Title: Cyclin-dependent kinase 11A (CDK11A) in Homo sapiens [Q9UQ88]

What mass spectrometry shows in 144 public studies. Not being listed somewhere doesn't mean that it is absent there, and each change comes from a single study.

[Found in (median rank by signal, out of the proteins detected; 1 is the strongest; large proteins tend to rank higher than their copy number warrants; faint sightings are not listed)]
Mast97 cells	#1300 of 8700 (1 study)
MAST109 cells	#1300 of 8700 (1 study)
KCNR cells	#1500 of 8700 (1 study)
trophectoderm-like cells	#1500 of 8600 (1 study)
GAMG cells	#1400 of 7400 (1 study)
H460 cells	#1400 of 6500 (1 study)
U-87 MG cells	#1600 of 7400 (1 study)
placental villi (Homo sapiens with Zika virus)	#1100 of 3200 (1 study)
H441 cells	#1700 of 7600 (1 study)
SH-SY5Y cells	#1500 of 5700 (5 studies, 1000 to 2600)
B-ALL cells	#880 of 1800 (1 study)
EBC-1 cells	#1800 of 7100 (1 study)
placental villi	#1300 of 3200 (1 study)
diffuse intrinsic pontine glioma cells	#1200 of 2600 (1 study)
colorectal tumor	#2400 of 10000 (1 study)
iPSC-derived neurons	#1600 of 4400 (2 studies, 1600 to 1700)
cortical plate	#1300 of 2600 (1 study)
ACH-3P cells	#1300 of 2600 (1 study)
pancreatic islets	#1700 of 4700 (1 study)
SEM cells	#2300 of 8100 (1 study)
ventricular zone	#1300 of 2600 (1 study)
exocrine pancreas parenchyma	#2000 of 5900 (1 study)
BeWo b30 cells	#1500 of 3400 (1 study)
SK-MEL-28 cells	#1500 of 3100 (1 study)
bladder cancer cell lines	#1900 of 4900 (1 study)
nasal mucosa	#1700 of 4000 (1 study)
blastocyst	#2100 of 5800 (1 study)
aortic smooth muscle cells	#2100 of 5300 (1 study)
bronchial epithelial cells	#1700 of 3700 (1 study)
neuroepithelial stem cells	#1600 of 3200 (1 study)
iPS cells	#1700 of 3300 (2 studies, 1600 to 1800)
pluripotent stem cells	#2200 of 5600 (1 study)
monocytes	#1600 of 3000 (1 study)
NBL-S cells	#1900 of 3900 (1 study)
A549 cells	#2700 of 7600 (6 studies, 1000 to 5700)
pancreatic stroma	#2300 of 5300 (1 study)
breast tumor	#2200 of 4600 (1 study)
spleen	#1800 of 3200 (1 study)
MM.1S cells	#2700 of 6900 (2 studies, 1700 to 3600)
differentiated neurons	#1800 of 3200 (1 study)
BE(2)-C cells	#2500 of 5400 (2 studies, 2000 to 2900)
glioblastoma cells	#2700 of 6700 (2 studies, 1500 to 4000)
CD8+ T cell clones	#1800 of 2800 (1 study)
prostate tumor orthograft (Homo sapiens with Mus musculus)	#1800 of 2700 (1 study)
Huh7 cells	#3300 of 8500 (2 studies, 2100 to 4400)
urinary bladder	#2400 of 4600 (1 study)
NLF cells	#2200 of 3600 (1 study)
THP-1 cells (Homo sapiens with Mycobacterium marinum)	#2000 of 3100 (1 study)
kidney	#2300 of 3900 (1 study)
bone marrow plasma cells	#2300 of 3900 (1 study)
synovial fibroblasts	#2900 of 6000 (1 study)
DLD-1 cells	#3600 of 9300 (2 studies, 1800 to 5300)
bone marrow mesenchymal stromal cells	#2900 of 5800 (1 study)
KM12 cells	#3200 of 6700 (1 study)
mature monocyte-derived dendritic cells (Homo sapiens with human herpesvirus 1)	#2400 of 3800 (1 study)
pleura	#2900 of 5500 (1 study)
HCT116 cells	#3400 of 7200 (7 studies, 1100 to 5700)
mature monocyte-derived dendritic cells	#2500 of 3800 (1 study)
HEK293T cells	#3800 of 8500 (5 studies, 460 to 6200)
pancreatic duct-like organoids	#2700 of 4200 (1 study)
monocyte-derived mature dendritic cells (Homo sapiens with Human alphaherpesvirus 1)	#2600 of 3900 (1 study)
mature monocyte-derived dendritic cells (Homo sapiens with human herpesvirus 2)	#2600 of 3800 (1 study)
HepG2 cells	#3800 of 7800 (5 studies, 1600 to 6700)
monocyte-derived mature dendritic cells	#2700 of 3900 (1 study)
K562 cells	#3600 of 7000 (9 studies, middle half 3100 to 4500)
monocyte-derived mature dendritic cells (Homo sapiens with Human alphaherpesvirus 2)	#2700 of 3900 (1 study)
iPSC-derived macrophages	#4200 of 9100 (1 study)
colon cancer cells	#3600 of 6100 (1 study)
white matter	#3800 of 6900 (1 study)
N/TERT keratinocytes	#3100 of 4700 (1 study)
MDA-MB-231 cells	#4500 of 9300 (2 studies, 2500 to 6500)
myotubes	#3300 of 4800 (1 study)
MEG-01 cells	#4100 of 7400 (1 study)
LP-1 cells	#4300 of 8100 (1 study)
SUM159PT cells	#4100 of 6800 (2 studies, 3300 to 4900)
LM2 cells	#4300 of 7400 (1 study)
LS174T cells	#3900 of 6000 (1 study)
MCF7 cells	#4400 of 7900 (4 studies, 1700 to 4600)
HAP1 cells	#4700 of 8600 (3 studies, 4200 to 5800)
OPM-2 cells	#4600 of 8100 (1 study)
RC-K8 cells	#4600 of 7800 (1 study)
PANC-1 cells	#4800 of 8400 (3 studies, 3600 to 5700)
CD4+ T cells	#4900 of 7700 (2 studies, 4800 to 5000)
SW480 cells	#4600 of 6900 (1 study)
iPSC-derived cardiomyocytes	#5900 of 11000 (1 study)
lymphoma cell lines	#5400 of 9100 (1 study)
U2OS cells	#5500 of 8700 (3 studies, 1700 to 6200)
endothelial colony forming cells	#5400 of 8300 (1 study)
NCI-H660 cells	#6000 of 9500 (1 study)
HMC3 cells	#5600 of 8200 (1 study)
SNU-C5 cells (Homo sapiens with Escherichia coli)	#6300 of 9100 (1 study)

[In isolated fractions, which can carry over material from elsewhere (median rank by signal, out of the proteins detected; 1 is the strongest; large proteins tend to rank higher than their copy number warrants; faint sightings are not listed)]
HEK293T cells, microsomes	#860 of 6400 (1 study)
kidney organoids, extracellular matrix	#900 of 3500 (1 study)
kidney organoids, cellular fraction	#1200 of 4100 (1 study)

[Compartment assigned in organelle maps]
nucleus	NCI-H1975 cells, NCI-H2009 cells, NCI-H727 cells
nucleosol	HCC827 cells, MCF7 cells, NCI-H322 cells
cytosol	U2OS cells, HEK293 cells

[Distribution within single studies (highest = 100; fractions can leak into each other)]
fractions of HEK293T cells: whole 100, microsomes 68, REEP5-positive ER membrane vesicles 35

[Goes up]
colorectal cancer tumor vs adjacent normal tissue [colon tissue from colorectal cancer patients]: 1.5x (n=45)
doxycycline-induced AFG3L2 E408Q vs uninduced (DMSO) [human HEK cells with inducible His-tagged AFG3L2]: 1.5x (n=5)
acetaminophen vs DMSO vehicle [human HepG2 hepatoma cells]: 2.1x (n=3)
iPSC 201B7 vs parental dermal fibroblasts [human induced pluripotent stem cells 201B7 vs human dermal fibroblasts HDF1388 in culture]: quantified only in iPSC (n=3)
hepatocellular carcinoma tumor vs adjacent non-tumor tissue [liver tissue from patients with hepatocellular carcinoma]: 4.1x (n=124)
JNJ-64619178 plus indisulam (96 h) vs DMSO [human PSN1 pancreatic cancer cells]: 1.8x (n=8)
hypoxia vs normoxia, both at pH 6.4 [human SW1222 colorectal cancer cells]: 1.8x (n=3)
oxaliplatin vs untreated, both with OGT knockdown [human SW620 colorectal cancer cells]: 4.7x (n=3)

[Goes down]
22Rv1 prostate cancer cells vs benign RWPE-1 cells, both in MEM [human 22Rv1 prostate cancer cells vs human RWPE-1 benign prostate epithelial cells]: 2.8x (n=3)
90 days of differentiation vs undifferentiated stem cells [human neocortex-derived neuroepithelial stem cell cultures]: 1.6x (n=3)
120 days of differentiation vs undifferentiated stem cells [human neocortex-derived neuroepithelial stem cell cultures]: 1.7x (n=2)
day 8 vs day 0 of neuronal differentiation [H9 human embryonic stem cells differentiating into induced neurons by NGN2 induction]: 1.4x (n=2)
day 10 vs day 0 of neuronal differentiation [H9 human embryonic stem cells differentiating into induced neurons by NGN2 induction]: 1.6x (n=2)
day 12 vs day 0 of neuronal differentiation [H9 human embryonic stem cells differentiating into induced neurons by NGN2 induction]: 1.5x (n=2)
day 17 of differentiation vs day 0 [human induced pluripotent stem cells differentiated into keratinocytes in culture]: quantified only in Day 0 (n=5)
RUNX1 depletion vs control [RNA-crosslinked protein interphase (OOPS) from human KU812 cells]: 1.6x (n=3)
LNCaP prostate cancer cells vs benign RWPE-1 cells, both in MEM [human LNCaP prostate cancer cells vs human RWPE-1 benign prostate epithelial cells]: 2.7x (n=3)
palbociclib (7 days) vs DMSO, in serum-containing medium [human MDA-MB-231 breast cancer cells]: 1.8x (n=2)
palbociclib (7 days) vs DMSO, serum-free medium for the last 24 h [human MDA-MB-231 breast cancer cells]: 1.5x (n=3)
PC3 prostate cancer cells vs benign RWPE-1 cells, both in MEM [human PC3 prostate cancer cells vs human RWPE-1 benign prostate epithelial cells]: 3x (n=3)

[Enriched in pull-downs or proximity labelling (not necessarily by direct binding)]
DHX15 pull-down vs control IgG [immunoprecipitates from cultured human cells carrying a control Renilla sgRNA]: 3.3x (n=3)
full-length RNPS1-TurboID vs NLS-TurboID control [streptavidin pull-downs of biotinylated proteins from human HEK293 Flp-In T-REx cells expressing FLAG-TurboID constructs]: 13x (n=4)
RNPS1 C-terminal deletion-TurboID vs NLS-TurboID control [streptavidin pull-downs of biotinylated proteins from human HEK293 Flp-In T-REx cells expressing FLAG-TurboID constructs]: 4.4x (n=4)
RNPS1 RRM-TurboID vs NLS-TurboID control [streptavidin pull-downs of biotinylated proteins from human HEK293 Flp-In T-REx cells expressing FLAG-TurboID constructs]: 2.4x (n=4)
full-length RNPS1-UltraID vs NLS-UltraID control [streptavidin pull-downs of biotinylated proteins from human HEK293 Flp-In T-REx cells expressing Myc-UltraID constructs]: 16x (n=4)
H1.2 pull-down vs empty beads [Strep-Tactin pull-downs from human HEK293T cell lysate]: quantified only in H1.2 (n=3)
probe XO44 (2 µM, 1 h) vs DMSO [probe-labelled proteins enriched by NeutrAvidin pull-down from human Jurkat cells]: 55x (n=3)
probe 5c (2 µM, 1 h) vs DMSO [probe-labelled proteins enriched by NeutrAvidin pull-down from human Jurkat cells]: 29x (n=3)
ERα-Flag BAR without doxycycline vs with doxycycline (ERα-Flag silenced) [anti-Flag BAR pull-downs from human MCF7-Tet-Off cells with inducible ERα-Flag]: 8.7x (n=3)
XO44 probe vs no-probe vehicle [XO44 probe pull-downs from human MV4-11 cells]: 9.5x (n=2)
1 µM XO44 probe vs no probe (DMSO only) [XO44 probe pull-downs from human MV4-11 cells]: quantified only in Probe only (n=2)
CDK11 pull-down vs rabbit IgG, DMSO-treated cells [pull-downs from nuclear and chromatin lysates of human THP-1 cells]: quantified only in CDK11 DMSO (n=3)
CDK11 pull-down vs rabbit IgG, OTS964-treated cells [pull-downs from nuclear and chromatin lysates of human THP-1 cells]: quantified only in CDK11 OTS964 (n=3)

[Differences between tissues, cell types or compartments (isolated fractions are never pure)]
membrane/organelle fraction vs cytosol, resting cells [Homo sapiens CD4+ T cells]: 2.3x higher (n=3)
microsomes vs cell lysate [human HEK293T cells expressing cleavable epitope-tagged REEP5]: 1.5x lower (n=3)
microsomes vs cell lysate [human HEK293T cells expressing cleavable epitope-tagged SEC61b]: 1.5x lower (n=3)

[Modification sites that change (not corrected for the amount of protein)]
S265 phosphorylation (Q9UQ88): activation for 6 h vs unstimulated [human Jurkat T cells]: 2.2x lower (n=3)
S271 phosphorylation (Q9UQ88): activation for 6 h vs unstimulated [human Jurkat T cells]: 1.8x lower (n=3)
S47 phosphorylation (Q9UQ88): 30 min anti-IgM stimulation vs unstimulated, both with DMSO solvent [human BL-2 Burkitt lymphoma cells]: 1.7x lower (n=2)
S65 phosphorylation (Q9UQ88): 10% serum (10 min) vs untreated [human DLD-1 cells]: 2.3x lower (n=4)
T583 phosphorylation (Q9UQ88): activation for 6 h vs unstimulated [human Jurkat T cells]: 2x lower (n=3)